# Caenorhabditis elegans DNA-directed RNA polymerase subunit (rpoa-12) [O17587]

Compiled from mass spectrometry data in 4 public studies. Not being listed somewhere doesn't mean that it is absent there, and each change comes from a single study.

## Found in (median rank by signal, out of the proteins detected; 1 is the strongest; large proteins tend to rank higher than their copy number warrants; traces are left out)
young adult; no. 3300 of 5200 (2 studies, 3100 to 3500)

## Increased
UV-B (60 mJ/cm2, 6 h) vs mock treatment [whole L1 larvae of Caenorhabditis elegans lin-52(n771) mutants]: 1.5-fold (n=5)

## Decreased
adult day 12 vs adult day 2, both control RNAi [whole adult Caenorhabditis elegans worms fed E. coli HT115]: quantified only in control day 2 (n=5)